**Rattus norvegicus Habp4 (Intracellular hyaluronan-binding protein 4) [A1L1K8]**

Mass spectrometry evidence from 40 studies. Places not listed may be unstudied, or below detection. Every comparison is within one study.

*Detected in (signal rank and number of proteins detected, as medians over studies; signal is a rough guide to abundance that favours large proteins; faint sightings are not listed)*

- visual cortex | #1200 of 1900 (1 study)
- spinal dorsal horn | #1100 of 1700 (1 study)
- brain | #1700 of 3600 (4 studies, 1300 to 2100)
- frontal cortex | #2200 of 5800 (2 studies, 1500 to 2800)
- heart left ventricle | #1700 of 3300 (1 study)
- lateral septum | #2000 of 3800 (1 study)
- cerebellar white matter | #2300 of 4900 (1 study)
- neurointermediate lobe of pituitary | #2900 of 7300 (2 studies, 2700 to 3200)
- INS-1 832/13 cells | #2000 of 3200 (1 study)
- INS-1E cells | #3600 of 10000 (1 study)
- hippocampus | #2600 of 5200 (6 studies, 2400 to 3300)
- heart | #2400 of 4500 (6 studies, 1200 to 2900)
- cardiomyocytes | #2600 of 4700 (2 studies, 2100 to 3200)
- medial amygdala | #2600 of 4500 (1 study)
- cerebellum molecular layer | #2800 of 5100 (1 study)
- nucleus accumbens | #3200 of 5900 (2 studies, 3100 to 3200)
- testis | #2700 of 4200 (2 studies, 1700 to 3700)
- medial prefrontal cortex | #2900 of 4500 (1 study)
- right atrium | #3300 of 5700 (1 study)
- INS-1 cells | #3200 of 5000 (1 study)
- liver | #3500 of 5900 (2 studies, 3000 to 4000)
- spinal cord | #3700 of 6200 (3 studies, 2500 to 4200)
- left atrium | #3500 of 5600 (1 study)
- kidney | #4300 of 7600 (2 studies, 3600 to 5000)
- right ventricle | #3600 of 5300 (1 study)

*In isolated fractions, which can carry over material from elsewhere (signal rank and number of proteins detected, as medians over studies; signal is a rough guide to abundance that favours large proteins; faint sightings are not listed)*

- INS-1E cells, nucleus | #2700 of 9300 (1 study)

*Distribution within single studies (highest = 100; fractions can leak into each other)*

- fractions of INS-1E cells: nucleus 100, whole 65, membranes 63, cytoplasm 34

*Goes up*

- Rbm20 knockout vs wild type, in ventricular heart tissue of 3-week-old rats: 1.9× (n=8)

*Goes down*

- thapsigargin 200 nM (16 h) vs untreated, in rat INS-1E insulinoma cells: 1.4× (n=2)
- thapsigargin 200 nM (24 h) vs untreated, in rat INS-1E insulinoma cells: 1.4× (n=2)

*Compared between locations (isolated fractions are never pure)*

- cytoplasm vs total lysate, in Rattus norvegicus INS-1E cells: 2.7× lower (n=3)